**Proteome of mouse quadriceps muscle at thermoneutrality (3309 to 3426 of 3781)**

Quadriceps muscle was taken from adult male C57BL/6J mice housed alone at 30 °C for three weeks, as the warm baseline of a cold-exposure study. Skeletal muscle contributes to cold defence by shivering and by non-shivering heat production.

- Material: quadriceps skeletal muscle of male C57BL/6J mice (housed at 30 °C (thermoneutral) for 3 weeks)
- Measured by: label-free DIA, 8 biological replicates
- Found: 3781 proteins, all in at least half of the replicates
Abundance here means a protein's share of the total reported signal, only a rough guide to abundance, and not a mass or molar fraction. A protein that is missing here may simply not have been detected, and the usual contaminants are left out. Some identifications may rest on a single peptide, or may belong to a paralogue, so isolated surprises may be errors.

{"gene": "Wbp2", "protein id": "P97765", "protein name": "WW domain-binding protein 2", "amount (ppm)": 2.7, "found in": "8/8"}
{"gene": "Ankfy1", "protein id": "Q810B6", "protein name": "Rabankyrin-5", "amount (ppm)": 2.7, "found in": "8/8"}
{"gene": "Ca5b", "protein id": "Q9QZA0", "protein name": "Carbonic anhydrase 5B, mitochondrial", "amount (ppm)": 2.7, "found in": "4/8"}
{"gene": "B3galnt2", "protein id": "Q8BG28", "protein name": "UDP-GalNAc:beta-1,3-N-acetylgalactosaminyltransferase 2", "amount (ppm)": 2.7, "found in": "7/8"}
{"gene": "Rdh13", "protein id": "Q8CEE7", "protein name": "Retinol dehydrogenase 13", "amount (ppm)": 2.7, "found in": "8/8"}
{"gene": "Gpx7", "protein id": "Q99LJ6", "protein name": "Glutathione peroxidase 7", "amount (ppm)": 2.7, "found in": "8/8"}
{"gene": "Ngly1", "protein id": "Q9JI78", "protein name": "Peptide-N(4)-(N-acetyl-beta-glucosaminyl)asparagine amidase", "amount (ppm)": 2.7, "found in": "6/8"}
{"gene": "Smim11", "protein id": "Q99J19", "protein name": "Small integral membrane protein 11", "amount (ppm)": 2.7, "found in": "8/8"}
{"gene": "Lgmn", "protein id": "O89017", "protein name": "Legumain", "amount (ppm)": 2.7, "found in": "7/8"}
{"gene": "C4bpa", "protein id": "P08607", "protein name": "C4b-binding protein", "amount (ppm)": 2.7, "found in": "7/8"}
{"gene": "Ciao2a", "protein id": "Q9DCL2", "protein name": "Cytosolic iron-sulfur assembly component 2A", "amount (ppm)": 2.7, "found in": "7/8"}
{"gene": "Jpt2", "protein id": "Q6PGH2", "protein name": "Jupiter microtubule associated homolog 2", "amount (ppm)": 2.7, "found in": "7/8"}
{"gene": "Cpn1", "protein id": "Q9JJN5", "protein name": "Carboxypeptidase N catalytic chain", "amount (ppm)": 2.7, "found in": "8/8"}
{"gene": "Nrbp1", "protein id": "Q99J45", "protein name": "Nuclear receptor-binding protein", "amount (ppm)": 2.7, "found in": "7/8"}
{"gene": "Ptpn1", "protein id": "P35821", "protein name": "Tyrosine-protein phosphatase non-receptor type 1", "amount (ppm)": 2.7, "found in": "8/8"}
{"gene": "Creb1", "protein id": "Q01147", "protein name": "Cyclic AMP-responsive element-binding protein 1", "amount (ppm)": 2.7, "found in": "7/8"}
{"gene": "Smap", "protein id": "Q9R0P4", "protein name": "Small acidic protein", "amount (ppm)": 2.7, "found in": "6/8"}
{"gene": "Arhgef10l", "protein id": "A2AWP8", "protein name": "Rho guanine nucleotide exchange factor 10-like protein", "amount (ppm)": 2.7, "found in": "7/8"}
{"gene": "Snrpb/Snrpn", "protein id": "P27048", "protein name": "Small nuclear ribonucleoprotein-associated protein B", "amount (ppm)": 2.7, "found in": "8/8"}
{"gene": "Ntpcr", "protein id": "Q9CQA9", "protein name": "Cancer-related nucleoside-triphosphatase homolog", "amount (ppm)": 2.7, "found in": "7/8"}
{"gene": "Diablo", "protein id": "Q9JIQ3", "protein name": "Diablo IAP-binding mitochondrial protein", "amount (ppm)": 2.7, "found in": "6/8"}
{"gene": "Git1/Git2", "protein id": "Q68FF6", "protein name": "ARF GTPase-activating protein GIT1", "amount (ppm)": 2.7, "found in": "6/8"}
{"gene": "Hspa13", "protein id": "Q8BM72", "protein name": "Heat shock 70 kDa protein 13", "amount (ppm)": 2.7, "found in": "8/8"}
{"gene": "Dpp4", "protein id": "P28843", "protein name": "Dipeptidyl peptidase 4", "amount (ppm)": 2.6, "found in": "7/8"}
{"gene": "Cdk5rap3", "protein id": "Q99LM2", "protein name": "CDK5 regulatory subunit-associated protein 3", "amount (ppm)": 2.6, "found in": "8/8"}
{"gene": "Pold3", "protein id": "Q9EQ28", "protein name": "DNA polymerase delta subunit 3", "amount (ppm)": 2.6, "found in": "8/8"}
{"gene": "Abat", "protein id": "P61922", "protein name": "4-aminobutyrate aminotransferase, mitochondrial", "amount (ppm)": 2.6, "found in": "6/8"}
{"gene": "Myadm", "protein id": "O35682", "protein name": "Myeloid-associated differentiation marker", "amount (ppm)": 2.6, "found in": "8/8"}
{"gene": "Fntb", "protein id": "Q8K2I1", "protein name": "Protein farnesyltransferase subunit beta", "amount (ppm)": 2.6, "found in": "5/8"}
{"gene": "Focad", "protein id": "A2AKG8", "protein name": "Focadhesin", "amount (ppm)": 2.6, "found in": "8/8"}
{"gene": "Ces2c", "protein id": "Q91WG0", "protein name": "Acylcarnitine hydrolase", "amount (ppm)": 2.6, "found in": "7/8"}
{"gene": "Gipc1", "protein id": "Q9Z0G0", "protein name": "PDZ domain-containing protein GIPC1", "amount (ppm)": 2.6, "found in": "8/8"}
{"gene": "Cyp20a1", "protein id": "Q8BKE6", "protein name": "Cytochrome P450 20A1", "amount (ppm)": 2.6, "found in": "8/8"}
{"gene": "Zranb2", "protein id": "Q9R020", "protein name": "Zinc finger Ran-binding domain-containing protein 2", "amount (ppm)": 2.6, "found in": "8/8"}
{"gene": "Pex39", "protein id": "Q9D727", "protein name": "Peroxisomal biogenesis factor 39", "amount (ppm)": 2.6, "found in": "8/8"}
{"gene": "Tbce", "protein id": "Q8CIV8", "protein name": "Tubulin-specific chaperone E", "amount (ppm)": 2.6, "found in": "7/8"}
{"gene": "Apob", "protein id": "E9Q414", "protein name": "Apolipoprotein B-100", "amount (ppm)": 2.6, "found in": "7/8"}
{"gene": "Brk1", "protein id": "Q91VR8", "protein name": "Protein BRICK1", "amount (ppm)": 2.6, "found in": "7/8"}
{"gene": "Aldh3b2", "protein id": "E9Q3E1", "protein name": "Aldehyde dehydrogenase family 3 member B2", "amount (ppm)": 2.5, "found in": "7/8"}
{"gene": "Rbm25", "protein id": "B2RY56", "protein name": "RNA-binding protein 25", "amount (ppm)": 2.5, "found in": "7/8"}
{"gene": "Mrps35", "protein id": "Q8BJZ4", "protein name": "Small ribosomal subunit protein mS35", "amount (ppm)": 2.5, "found in": "7/8"}
{"gene": "Tubb2b", "protein id": "Q9CWF2", "protein name": "Tubulin beta-2B chain", "amount (ppm)": 2.5, "found in": "8/8"}
{"gene": "Sf1", "protein id": "Q64213", "protein name": "Splicing factor 1", "amount (ppm)": 2.5, "found in": "8/8"}
{"gene": "Zng1", "protein id": "Q8VEH6", "protein name": "Zinc-regulated GTPase metalloprotein activator 1", "amount (ppm)": 2.5, "found in": "8/8"}
{"gene": "Brca2", "protein id": "P97929", "protein name": "Breast cancer type 2 susceptibility protein homolog", "amount (ppm)": 2.5, "found in": "4/8"}
{"gene": "Kank2", "protein id": "Q8BX02", "protein name": "KN motif and ankyrin repeat domain-containing protein 2", "amount (ppm)": 2.5, "found in": "8/8"}
{"gene": "Rnf170", "protein id": "Q8CBG9", "protein name": "E3 ubiquitin-protein ligase RNF170", "amount (ppm)": 2.5, "found in": "8/8"}
{"gene": "Lima1", "protein id": "Q9ERG0", "protein name": "LIM domain and actin-binding protein 1", "amount (ppm)": 2.5, "found in": "7/8"}
{"gene": "Sf3a1", "protein id": "Q8K4Z5", "protein name": "Splicing factor 3A subunit 1", "amount (ppm)": 2.5, "found in": "8/8"}
{"gene": "Pdpk1", "protein id": "Q9Z2A0", "protein name": "3-phosphoinositide-dependent protein kinase 1", "amount (ppm)": 2.5, "found in": "5/8"}
{"gene": "Tdrd3", "protein id": "Q91W18", "protein name": "Tudor domain-containing protein 3", "amount (ppm)": 2.5, "found in": "7/8"}
{"gene": "Scd1", "protein id": "P13516", "protein name": "Acyl-CoA desaturase 1", "amount (ppm)": 2.5, "found in": "6/8"}
{"gene": "Csnk2a2", "protein id": "O54833", "protein name": "Casein kinase II subunit alpha'", "amount (ppm)": 2.5, "found in": "6/8"}
{"gene": "Acbd5", "protein id": "Q5XG73", "protein name": "Acyl-CoA-binding domain-containing protein 5", "amount (ppm)": 2.4, "found in": "6/8"}
{"gene": "Mpdu1", "protein id": "Q9R0Q9", "protein name": "Mannose-P-dolichol utilization defect 1 protein", "amount (ppm)": 2.4, "found in": "7/8"}
{"gene": "Ogfr", "protein id": "Q99PG2", "protein name": "Opioid growth factor receptor", "amount (ppm)": 2.4, "found in": "8/8"}
{"gene": "Dpm1", "protein id": "O70152", "protein name": "Dolichol-phosphate mannosyltransferase subunit 1", "amount (ppm)": 2.4, "found in": "5/8"}
{"gene": "Retsat", "protein id": "Q64FW2", "protein name": "All-trans-retinol 13,14-reductase", "amount (ppm)": 2.4, "found in": "7/8"}
{"gene": "Fcho2", "protein id": "Q3UQN2", "protein name": "F-BAR domain only protein 2", "amount (ppm)": 2.4, "found in": "8/8"}
{"gene": "Plbd1", "protein id": "Q8VCI0", "protein name": "Phospholipase B-like 1", "amount (ppm)": 2.4, "found in": "7/8"}
{"gene": "Gskip", "protein id": "Q8BGR8", "protein name": "GSK3B-interacting protein", "amount (ppm)": 2.4, "found in": "7/8"}
{"gene": "Birc6", "protein id": "O88738", "protein name": "Dual E2 ubiquitin-conjugating enzyme/E3 ubiquitin-protein ligase BIRC6", "amount (ppm)": 2.4, "found in": "6/8"}
{"gene": "Ppp6r2", "protein id": "Q8R3Q2", "protein name": "Serine/threonine-protein phosphatase 6 regulatory subunit 2", "amount (ppm)": 2.4, "found in": "8/8"}
{"gene": "Dynlt3", "protein id": "P56387", "protein name": "Dynein light chain Tctex-type 3", "amount (ppm)": 2.4, "found in": "7/8"}
{"gene": "Rnf11", "protein id": "Q9QYK7", "protein name": "RING finger protein 11", "amount (ppm)": 2.4, "found in": "7/8"}
{"gene": "Phyhd1", "protein id": "Q9DB26", "protein name": "Phytanoyl-CoA dioxygenase domain-containing protein 1", "amount (ppm)": 2.4, "found in": "6/8"}
{"gene": "Wwp1", "protein id": "Q8BZZ3", "protein name": "NEDD4-like E3 ubiquitin-protein ligase WWP1", "amount (ppm)": 2.4, "found in": "7/8"}
{"gene": "Rangrf", "protein id": "Q9JIB0", "protein name": "Ran guanine nucleotide release factor", "amount (ppm)": 2.4, "found in": "7/8"}
{"gene": "Golt1b", "protein id": "Q9CR60", "protein name": "Vesicle transport protein GOT1B", "amount (ppm)": 2.4, "found in": "7/8"}
{"gene": "Adprs", "protein id": "Q8CG72", "protein name": "ADP-ribosylhydrolase ARH3", "amount (ppm)": 2.4, "found in": "8/8"}
{"gene": "Tnmd", "protein id": "Q9EP64", "protein name": "Tenomodulin", "amount (ppm)": 2.4, "found in": "8/8"}
{"gene": "Rwdd4", "protein id": "Q9CPR1", "protein name": "RWD domain-containing protein 4", "amount (ppm)": 2.3, "found in": "6/8"}
{"gene": "Fadd", "protein id": "Q61160", "protein name": "FAS-associated death domain protein", "amount (ppm)": 2.3, "found in": "7/8"}
{"gene": "Rufy1", "protein id": "Q8BIJ7", "protein name": "RUN and FYVE domain-containing protein 1", "amount (ppm)": 2.3, "found in": "7/8"}
{"gene": "Gpihbp1", "protein id": "Q9D1N2", "protein name": "Glycosylphosphatidylinositol-anchored high density lipoprotein-binding protein 1", "amount (ppm)": 2.3, "found in": "8/8"}
{"gene": "Polr2j", "protein id": "O08740", "protein name": "DNA-directed RNA polymerase II subunit RPB11", "amount (ppm)": 2.3, "found in": "7/8"}
{"gene": "Ksr1", "protein id": "Q61097", "protein name": "Kinase suppressor of Ras 1", "amount (ppm)": 2.3, "found in": "7/8"}
{"gene": "Smu1", "protein id": "Q3UKJ7", "protein name": "WD40 repeat-containing protein SMU1", "amount (ppm)": 2.3, "found in": "7/8"}
{"gene": "Ppp1r14b", "protein id": "Q62084", "protein name": "Protein phosphatase 1 regulatory subunit 14B", "amount (ppm)": 2.3, "found in": "8/8"}
{"gene": "Sos1", "protein id": "Q62245", "protein name": "Son of sevenless homolog 1", "amount (ppm)": 2.3, "found in": "7/8"}
{"gene": "Plp1", "protein id": "P60202", "protein name": "Myelin proteolipid protein", "amount (ppm)": 2.3, "found in": "6/8"}
{"gene": "Ciao2b", "protein id": "Q9D187", "protein name": "Cytosolic iron-sulfur assembly component 2B", "amount (ppm)": 2.3, "found in": "7/8"}
{"gene": "Hmga1", "protein id": "P17095", "protein name": "High mobility group protein HMG-I/HMG-Y", "amount (ppm)": 2.3, "found in": "6/8"}
{"gene": "Sf3b4", "protein id": "Q8QZY9", "protein name": "Splicing factor 3B subunit 4", "amount (ppm)": 2.3, "found in": "7/8"}
{"gene": "Nup62", "protein id": "Q63850", "protein name": "Nuclear pore glycoprotein p62", "amount (ppm)": 2.3, "found in": "7/8"}
{"gene": "Pyroxd1", "protein id": "Q3TMV7", "protein name": "Pyridine nucleotide-disulfide oxidoreductase domain-containing protein 1", "amount (ppm)": 2.3, "found in": "6/8"}
{"gene": "Ctnnbl1", "protein id": "Q9CWL8", "protein name": "Beta-catenin-like protein 1", "amount (ppm)": 2.3, "found in": "8/8"}
{"gene": "Ngp", "protein id": "O08692", "protein name": "Neutrophilic granule protein", "amount (ppm)": 2.3, "found in": "4/8"}
{"gene": "Cnpy3", "protein id": "Q9DAU1", "protein name": "Protein canopy homolog 3", "amount (ppm)": 2.3, "found in": "6/8"}
{"gene": "Galm", "protein id": "Q8K157", "protein name": "Galactose mutarotase", "amount (ppm)": 2.3, "found in": "7/8"}
{"gene": "Nln", "protein id": "Q91YP2", "protein name": "Neurolysin, mitochondrial", "amount (ppm)": 2.3, "found in": "7/8"}
{"gene": "Poglut1", "protein id": "Q8BYB9", "protein name": "Protein O-glucosyltransferase 1", "amount (ppm)": 2.3, "found in": "7/8"}
{"gene": "Prpf6", "protein id": "Q91YR7", "protein name": "Pre-mRNA-processing factor 6", "amount (ppm)": 2.2, "found in": "6/8"}
{"gene": "App", "protein id": "P12023", "protein name": "Amyloid-beta precursor protein", "amount (ppm)": 2.2, "found in": "6/8"}
{"gene": "Nt5c2", "protein id": "Q3V1L4", "protein name": "Cytosolic purine 5'-nucleotidase", "amount (ppm)": 2.2, "found in": "8/8"}
{"gene": "Dym", "protein id": "Q8CHY3", "protein name": "Dymeclin", "amount (ppm)": 2.2, "found in": "7/8"}
{"gene": "Dpm3", "protein id": "Q9D1Q4", "protein name": "Dolichol-phosphate mannosyltransferase subunit 3", "amount (ppm)": 2.2, "found in": "6/8"}
{"gene": "Dars2", "protein id": "Q8BIP0", "protein name": "Aspartate--tRNA ligase, mitochondrial", "amount (ppm)": 2.2, "found in": "8/8"}
{"gene": "Exoc5", "protein id": "Q3TPX4", "protein name": "Exocyst complex component 5", "amount (ppm)": 2.2, "found in": "8/8"}
{"gene": "Insr", "protein id": "P15208", "protein name": "Insulin receptor", "amount (ppm)": 2.2, "found in": "7/8"}
{"gene": "Phyh", "protein id": "O35386", "protein name": "Phytanoyl-CoA dioxygenase, peroxisomal", "amount (ppm)": 2.2, "found in": "7/8"}
{"gene": "Pla2g15", "protein id": "Q8VEB4", "protein name": "Lysosomal phospholipase A and acyltransferase", "amount (ppm)": 2.2, "found in": "7/8"}
{"gene": "Ebp", "protein id": "P70245", "protein name": "3-beta-hydroxysteroid-Delta(8),Delta(7)-isomerase", "amount (ppm)": 2.2, "found in": "7/8"}
{"gene": "Casp6", "protein id": "O08738", "protein name": "Caspase-6", "amount (ppm)": 2.2, "found in": "5/8"}
{"gene": "Glmp", "protein id": "Q9JHJ3", "protein name": "Glycosylated lysosomal membrane protein", "amount (ppm)": 2.2, "found in": "6/8"}
{"gene": "Tsc22d1", "protein id": "P62500", "protein name": "TSC22 domain family protein 1", "amount (ppm)": 2.2, "found in": "8/8"}
{"gene": "Plcl2", "protein id": "Q8K394", "protein name": "Inactive phospholipase C-like protein 2", "amount (ppm)": 2.2, "found in": "8/8"}
{"gene": "Srp14", "protein id": "P16254", "protein name": "Signal recognition particle 14 kDa protein", "amount (ppm)": 2.2, "found in": "8/8"}
{"gene": "Lipa", "protein id": "Q9Z0M5", "protein name": "Lysosomal acid lipase/cholesteryl ester hydrolase", "amount (ppm)": 2.2, "found in": "7/8"}
{"gene": "Aasdhppt", "protein id": "Q9CQF6", "protein name": "L-aminoadipate-semialdehyde dehydrogenase-phosphopantetheinyl transferase", "amount (ppm)": 2.2, "found in": "8/8"}
{"gene": "Pnkp", "protein id": "Q9JLV6", "protein name": "Bifunctional polynucleotide phosphatase/kinase", "amount (ppm)": 2.2, "found in": "7/8"}
{"gene": "Wipi1", "protein id": "Q8R3E3", "protein name": "WD repeat domain phosphoinositide-interacting protein 1", "amount (ppm)": 2.2, "found in": "7/8"}
{"gene": "Armc8", "protein id": "Q9DBR3", "protein name": "Armadillo repeat-containing protein 8", "amount (ppm)": 2.2, "found in": "5/8"}
{"gene": "Cox11", "protein id": "Q6P8I6", "protein name": "Cytochrome c oxidase assembly protein COX11, mitochondrial", "amount (ppm)": 2.2, "found in": "7/8"}
{"gene": "Glrx2", "protein id": "Q923X4", "protein name": "Glutaredoxin-2, mitochondrial", "amount (ppm)": 2.2, "found in": "8/8"}
{"gene": "Osbpl6", "protein id": "Q8BXR9", "protein name": "Oxysterol-binding protein-related protein 6", "amount (ppm)": 2.1, "found in": "8/8"}
{"gene": "Tmem69", "protein id": "Q3KQJ0", "protein name": "Transmembrane protein 69", "amount (ppm)": 2.1, "found in": "5/8"}
{"gene": "Sympk", "protein id": "Q80X82", "protein name": "Symplekin", "amount (ppm)": 2.1, "found in": "7/8"}